FAHFA 18:2_18:2;O

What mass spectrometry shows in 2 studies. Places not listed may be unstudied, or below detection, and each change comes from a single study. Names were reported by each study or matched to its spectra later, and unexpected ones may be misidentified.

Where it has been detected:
  whole body (Haemonchus contortus) [1 study]
  intestinal lumen (Homo sapiens) [1 study]
  stool (Homo sapiens) [1 study]